**ct Homeobox protein cut-like in Drosophila melanogaster**

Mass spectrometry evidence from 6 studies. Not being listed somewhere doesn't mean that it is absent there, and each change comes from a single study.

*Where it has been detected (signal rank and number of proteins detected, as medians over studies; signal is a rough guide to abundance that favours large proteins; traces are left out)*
- prepupa — no. 2600 of 6900 (1 study)
- head — no. 2900 of 6200 (2 studies, 2300 to 3400)
- larva — no. 2600 of 5000 (1 study)

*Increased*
- indirect flight muscles of adult Drosophila melanogaster | salm knockdown vs wild type | 2.8× (n=2)
- Drosophila S2R+ cells | Fl(2)d knockdown vs lacZ control knockdown | 1.8× (n=4)

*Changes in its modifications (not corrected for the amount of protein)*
- K1919 SUMOylation (diGly remnant on lysine) (P10180): ovaries of adult Drosophila melanogaster, Ni-affinity purified and K-GG enriched | 6xHis-SUMO-TR pull-down vs wild-type control pull-down | quantified only in His-SUMO (n=3)